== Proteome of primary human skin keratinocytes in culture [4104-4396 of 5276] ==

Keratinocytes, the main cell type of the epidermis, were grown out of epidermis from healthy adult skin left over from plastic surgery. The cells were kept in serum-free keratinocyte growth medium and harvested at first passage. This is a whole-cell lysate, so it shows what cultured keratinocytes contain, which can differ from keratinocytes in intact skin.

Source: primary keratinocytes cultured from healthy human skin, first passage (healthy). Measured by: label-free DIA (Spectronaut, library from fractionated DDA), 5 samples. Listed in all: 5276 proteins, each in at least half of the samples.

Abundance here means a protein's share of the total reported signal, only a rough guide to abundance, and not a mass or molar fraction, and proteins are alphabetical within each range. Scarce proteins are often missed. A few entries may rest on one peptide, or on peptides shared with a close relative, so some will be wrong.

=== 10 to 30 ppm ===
AAMP (Angio-associated migratory cell protein); ABLIM1 (Actin-binding LIM protein 1); ACAD11 (Acyl-CoA dehydrogenase family member 11); ACBD5 (Acyl-CoA-binding domain-containing protein 5); ADARB1 (Double-stranded RNA-specific editase 1); ADO (2-aminoethanethiol dioxygenase); AFG2B (ATPase family gene 2 protein homolog B); AIDA (Axin interactor, dorsalization-associated protein).
AJUBA (LIM domain-containing protein ajuba); AK6 (Adenylate kinase isoenzyme 6); AKAP8 (A-kinase anchor protein 8); ALG6 (Dolichyl pyrophosphate Man9GlcNAc2 alpha-1,3-glucosyltransferase); ANAPC15 (Anaphase-promoting complex subunit 15); ANKRD13A (Ankyrin repeat domain-containing protein 13A); ANKRD28 (Serine/threonine-protein phosphatase 6 regulatory ankyrin repeat subunit A); AP2S1 (AP-2 complex subunit sigma).
APLP2 (Amyloid beta precursor like protein 2); APTX (Aprataxin); ARAP1 (Arf-GAP with Rho-GAP domain, ANK repeat and PH domain-containing protein 1); ARFGEF1 (Brefeldin A-inhibited guanine nucleotide-exchange protein 1); ARFIP2 (Arfaptin-2); ARFRP1 (ADP-ribosylation factor-related protein 1); ARHGEF12 (Rho guanine nucleotide exchange factor 12); ARHGEF5 (Rho guanine nucleotide exchange factor 5).
ASCC3 (Activating signal cointegrator 1 complex subunit 3); ASDURF (ASNSD1 upstream open reading frame protein); ASPSCR1 (Tether containing UBX domain for GLUT4); ATG9A (Autophagy-related protein 9A); B4GALT7 (Beta-1,4-galactosyltransferase 7); BABAM1 (BRISC and BRCA1-A complex member 1); BCAR1 (Breast cancer anti-estrogen resistance protein 1); BECN1 (Beclin-1).
CACTIN (Splicing factor Cactin); CAMK2G (Calcium/calmodulin-dependent protein kinase type II subunit gamma); CAMLG (Guided entry of tail-anchored proteins factor CAMLG); CAPNS2 (Calpain small subunit 2); CASK (Peripheral plasma membrane protein CASK); CBLL1 (E3 ubiquitin-protein ligase Hakai); CBR4 (3-oxoacyl-[acyl-carrier-protein] reductase); CCDC137 (Coiled-coil domain-containing protein 137).
CCDC93 (Coiled-coil domain-containing protein 93); CD109 (CD109 antigen); CDC123 (Translation initiation factor eIF2 assembly protein); CDC23 (Cell division cycle protein 23 homolog); CDC27 (Cell division cycle protein 27 homolog); CDK6 (Cyclin-dependent kinase 6); CDKAL1 (Threonylcarbamoyladenosine tRNA methylthiotransferase); CDSN (Corneodesmosin).
CDYL (Chromodomain Y-like protein); CHAMP1 (Chromosome alignment-maintaining phosphoprotein 1); CHD2 (Chromodomain-helicase-DNA-binding protein 2); CIAO2A (Cytosolic iron-sulfur assembly component 2A); CISD3 (CDGSH iron-sulfur domain-containing protein 3, mitochondrial); CNOT7 (CCR4-NOT transcription complex subunit 7); COA7 (Cytochrome c oxidase assembly factor 7); COG6 (Conserved oligomeric Golgi complex subunit 6).
COMMD2 (COMM domain-containing protein 2); COMMD4 (COMM domain-containing protein 4); COMMD8 (COMM domain-containing protein 8); CPSF4 (Cleavage and polyadenylation specificity factor subunit 4); CRABP2 (Cellular retinoic acid-binding protein 2); CRELD2 (Protein disulfide isomerase CRELD2); CRYL1 (Lambda-crystallin homolog); CTPS2 (CTP synthase 2).
CUX1 (Homeobox protein cut-like 1); DCUN1D1 (DCN1-like protein 1); DERA (Deoxyribose-phosphate aldolase); DHRSX (Polyprenol dehydrogenase); DPH5 (Diphthine methyl ester synthase); DTX3L (E3 ubiquitin-protein ligase DTX3L); DUS3L (tRNA-dihydrouridine(47) synthase [NAD(P)(+)]-like); DUSP23 (Dual specificity protein phosphatase 23).
DVL1 (Segment polarity protein dishevelled homolog DVL-1); EARS2 (Nondiscriminating glutamyl-tRNA synthetase EARS2, mitochondrial); EDC3 (Enhancer of mRNA-decapping protein 3); EFR3A (Protein EFR3 homolog A); EHMT1 (Histone-lysine N-methyltransferase EHMT1); EHMT2 (Histone-lysine N-methyltransferase EHMT2); ENDOG (Endonuclease G, mitochondrial); EPN2 (Epsin-2).
ERAL1 (GTPase Era, mitochondrial); EXOC8 (Exocyst complex component 8); EXOG (Nuclease EXOG, mitochondrial); FAM50A (Protein FAM50A); FBLN1 (Fibulin-1); FBXO30 (F-box only protein 30); FGD4 (FYVE, RhoGEF and PH domain-containing protein 4); FHOD1 (FH1/FH2 domain-containing protein 1).
FLYWCH2 (FLYWCH family member 2); FOXK2 (Forkhead box protein K2); GANC (Neutral alpha-glucosidase C); GATB (Glutamyl-tRNA(Gln) amidotransferase subunit B, mitochondrial); GGA1 (ADP-ribosylation factor-binding protein GGA1); GOLGA4 (Golgin subfamily A member 4); GOLPH3 (Golgi phosphoprotein 3); GOPC (Golgi-associated PDZ and coiled-coil motif-containing protein).
GPATCH4 (G patch domain-containing protein 4); GPR107 (Protein GPR107); GPX4 (Phospholipid hydroperoxide glutathione peroxidase GPX4); GRIPAP1 (GRIP1-associated protein 1); GSDMC (Gasdermin-C); GTF3C1 (General transcription factor 3C polypeptide 1); GTF3C4 (General transcription factor 3C polypeptide 4); HAX1 (HCLS1-associated protein X-1).
HECTD1 (E3 ubiquitin-protein ligase HECTD1); HIP1 (Huntingtin-interacting protein 1); HMG20A (High mobility group protein 20A); HSP90AB4P (Putative heat shock protein HSP 90-beta 4); HTATSF1 (17S U2 SnRNP complex component HTATSF1); INPP1 (Inositol polyphosphate 1-phosphatase); INTS4 (Integrator complex subunit 4); INTS8 (Integrator complex subunit 8).
IRF2BPL (Probable E3 ubiquitin-protein ligase IRF2BPL); ITPRIP (Inositol 1,4,5-trisphosphate receptor-interacting protein); ITSN2 (Intersectin-2); KIZ (Centrosomal protein kizuna); LACTB (Serine beta-lactamase-like protein LACTB, mitochondrial); LIG1 (DNA ligase 1); LIMD1 (LIM domain-containing protein 1); LMO7 (LIM domain 7).
LRCH1 (Leucine-rich repeat and calponin homology domain-containing protein 1); LRP10 (Low-density lipoprotein receptor-related protein 10); LRRC8B (Volume-regulated anion channel subunit LRRC8B); LSM14B (Protein LSM14 homolog B); LYPLAL1 (Lysophospholipase-like protein 1); MANBAL (Protein MANBAL); MAP2 (Microtubule-associated protein 2); MAPRE2 (Microtubule-associated protein RP/EB family member 2).
MARK3 (MAP/microtubule affinity-regulating kinase 3); MARS2 (Methionine--tRNA ligase, mitochondrial); MCC (Colorectal mutant cancer protein); MDC1 (Mediator of DNA damage checkpoint protein 1); MEF2D (Myocyte-specific enhancer factor 2D); MET (Hepatocyte growth factor receptor); METTL15 (12S rRNA N(4)-cytidine methyltransferase METTL15); METTL2B (tRNA N(3)-cytidine methyltransferase METTL2B).
MFF (Mitochondrial fission factor); MGMT (Methylated-DNA--protein-cysteine methyltransferase); MOCS2 (Molybdopterin synthase sulfur carrier subunit); MPI (Mannose-6-phosphate isomerase); MRGBP (MRG/MORF4L-binding protein); MRM3 (rRNA methyltransferase 3, mitochondrial); MRPL30 (Large ribosomal subunit protein uL30m); MTFR1 (Mitochondrial fission regulator 1).
MYO9B (Unconventional myosin-IXb); NAA20 (N-alpha-acetyltransferase 20); NAA30 (N-alpha-acetyltransferase 30); NAA35 (N-alpha-acetyltransferase 35, NatC auxiliary subunit); NARS2 (Asparaginyl-tRNA synthetase); NCALD (Neurocalcin-delta); NCOR1 (Nuclear receptor corepressor 1); NDUFAF7 (Protein arginine methyltransferase NDUFAF7, mitochondrial).
NDUFAF8 (NADH dehydrogenase [ubiquinone] 1 alpha subcomplex assembly factor 8); NECTIN1 (Nectin-1); NELFCD (Negative elongation factor C/D); NEPRO (Nucleolus and neural progenitor protein); NLE1 (Notchless protein homolog 1); NLRP10 (NACHT, LRR and PYD domains-containing protein 10); NMT2 (Glycylpeptide N-tetradecanoyltransferase 2); NR3C1 (Glucocorticoid receptor).
NUDT1 (Oxidized purine nucleoside triphosphate hydrolase); NUDT4 (Diphosphoinositol polyphosphate phosphohydrolase 2); NUMBL (Numb-like protein); OCC1 (Overexpressed in colon carcinoma 1 protein); OCRL (Inositol polyphosphate 5-phosphatase OCRL); OGFOD3 (2-oxoglutarate and iron-dependent oxygenase domain-containing protein 3); ORC3 (Origin recognition complex subunit 3); OSBP2 (Oxysterol-binding protein 2).
PAAF1 (Proteasomal ATPase-associated factor 1); PANK2 (Pantothenate kinase 2, mitochondrial); PAXBP1 (PAX3- and PAX7-binding protein 1); PBXIP1 (Pre-B-cell leukemia transcription factor-interacting protein 1); PDK3 ([Pyruvate dehydrogenase (acetyl-transferring)] kinase isozyme 3, mitochondrial); PEX16 (Peroxisomal membrane protein PEX16); PEX3 (Peroxisomal biogenesis factor 3); PGM3 (Phosphoacetylglucosamine mutase).
PHF14 (PHD finger protein 14); PHKB (Phosphorylase b kinase regulatory subunit beta); PI3 (Elafin); PINX1 (PIN2/TERF1-interacting telomerase inhibitor 1); PLEKHA5 (Pleckstrin homology domain-containing family A member 5); PLK1 (Serine/threonine-protein kinase PLK1); PLPP6 (Polyisoprenoid diphosphate/phosphate phosphohydrolase PLPP6); POM121C (Nuclear envelope pore membrane protein POM 121C).
PPIL4 (Peptidyl-prolyl cis-trans isomerase-like 4); PRCC (Proline-rich protein PRCC); PRPS1 (Ribose-phosphate pyrophosphokinase 1); PSMG2 (Proteasome assembly chaperone 2); PTK2B (Protein-tyrosine kinase 2-beta); PTPN13 (Tyrosine-protein phosphatase non-receptor type 13); PTPN14 (Tyrosine-protein phosphatase non-receptor type 14); PYCR3 (Pyrroline-5-carboxylate reductase 3).
RAB2B (Ras-related protein Rab-2B); RACGAP1 (Rac GTPase-activating protein 1); RANBP10 (Ran-binding protein 10); RBM19 (Probable RNA-binding protein 19); RBM6 (RNA-binding protein 6); RBMX2 (RNA-binding motif protein, X-linked 2); RFTN1 (Raftlin); RHBDF2 (Inactive rhomboid protein 2).
RINT1 (RAD50-interacting protein 1); RNF170 (E3 ubiquitin-protein ligase RNF170); RNF181 (E3 ubiquitin-protein ligase RNF181); RNF213 (E3 ubiquitin-protein ligase RNF213); RPS6KB2 (Ribosomal protein S6 kinase beta-2); RPTOR (Regulatory-associated protein of mTOR); RSF1 (Remodeling and spacing factor 1); SDC4 (Syndecan-4).
SDE2 (Splicing regulator SDE2); SEH1L (Nucleoporin SEH1); SEMA4B (Semaphorin-4B); SERF2 (Small EDRK-rich factor 2); SERPINB4 (Serpin B4); SERPINC1 (Antithrombin-III); SETD7 (Histone-lysine N-methyltransferase SETD7); SFT2D3 (Vesicle transport protein SFT2C).
SGTB (Small glutamine-rich tetratricopeptide repeat-containing protein beta); SIRPA (Tyrosine-protein phosphatase non-receptor type substrate 1); SLBP (Histone RNA hairpin-binding protein); SLC35E1 (Solute carrier family 35 member E1); SLC49A4 (Solute carrier family 49 member 4); SLC9A6 (Sodium/hydrogen exchanger 6); SMARCD1 (SWI/SNF-related matrix-associated actin-dependent regulator of chromatin subfamily D member 1); SMG8 (Nonsense-mediated mRNA decay factor SMG8).
SMN1 (Survival motor neuron protein); SNX33 (Sorting nexin-33); SPARC (SPARC); SPECC1L (Cytospin-A); SPTLC3 (Serine palmitoyltransferase 3); SRGAP2 (SLIT-ROBO Rho GTPase-activating protein 2); STARD5 (StAR-related lipid transfer protein 5); STEEP1 (STING ER exit protein).
STK11IP (Serine/threonine-protein kinase 11-interacting protein); STX18 (Syntaxin-18); TAF9 (Transcription initiation factor TFIID subunit 9); TAGLN (Transgelin); TAOK2 (Serine/threonine-protein kinase TAO2); TBC1D10B (TBC1 domain family member 10B); TBCC (Tubulin-specific chaperone C); TCAF1 (TRPM8 channel-associated factor 1).
TCEAL3 (Transcription elongation factor A protein-like 3); TCF25 (Ribosome quality control complex subunit TCF25); TCIRG1 (V-type proton ATPase 116 kDa subunit a 3); TENM2 (Teneurin-2); TERF2IP (Telomeric repeat-binding factor 2-interacting protein 1); TFPI2 (Tissue factor pathway inhibitor 2); THOC3 (THO complex subunit 3); THYN1 (Thymocyte nuclear protein 1).
TICAM1 (TIR domain-containing adapter molecule 1); TKFC (Triokinase/FMN cyclase); TMED8 (Protein TMED8); TMEM223 (Transmembrane protein 223); TMEM263 (Transmembrane protein 263); TMF1 (TATA element modulatory factor); TNC (Tenascin); TNFAIP3 (Tumor necrosis factor alpha-induced protein 3).
TPD52L1 (Tumor protein D53); TRAF3IP2 (E3 ubiquitin ligase TRAF3IP2); TRAPPC4 (Trafficking protein particle complex subunit 4); TRIAP1 (TP53-regulated inhibitor of apoptosis 1); TRIM21 (E3 ubiquitin-protein ligase TRIM21); TRIO (Triple functional domain protein); TRIP4 (Activating signal cointegrator 1); TRNT1 (CCA tRNA nucleotidyltransferase 1, mitochondrial).
TSPYL1 (Testis-specific Y-encoded-like protein 1); TSSC4 (U5 small nuclear ribonucleoprotein TSSC4); TTC4 (Tetratricopeptide repeat protein 4); UBE2O ((E3-independent) E2 ubiquitin-conjugating enzyme); UEVLD (Ubiquitin-conjugating enzyme E2 variant 3); UPF2 (Regulator of nonsense transcripts 2); URB2 (Unhealthy ribosome biogenesis protein 2 homolog); USP24 (Ubiquitin carboxyl-terminal hydrolase 24).
VAV2 (Guanine nucleotide exchange factor VAV2); VPS11 (Vacuolar protein sorting-associated protein 11 homolog); VPS18 (Vacuolar protein sorting-associated protein 18 homolog); VPS26B (Vacuolar protein sorting-associated protein 26B); VPS33B (Vacuolar protein sorting-associated protein 33B); WDR13 (WD repeat-containing protein 13); WDR26 (WD repeat-containing protein 26); WIZ (Protein Wiz).
XAB2 (Pre-mRNA-splicing factor SYF1); ZBTB21 (Zinc finger and BTB domain-containing protein 21); ZC3H11A (Zinc finger CCCH domain-containing protein 11A); ZC3H13 (Zinc finger CCCH domain-containing protein 13); ZC3H18 (Zinc finger CCCH domain-containing protein 18); ZCCHC10 (Zinc finger CCHC domain-containing protein 10); ZDHHC13 (Palmitoyltransferase ZDHHC13); ZNF346 (Zinc finger protein 346).
ZNF428 (Zinc finger protein 428); ZNF592 (Zinc finger protein 592).

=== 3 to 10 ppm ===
EPG5 (Ectopic P granules protein 5 homolog); WAC (WW domain-containing adapter protein with coiled-coil); XRN1 (5'-3' exoribonuclease 1).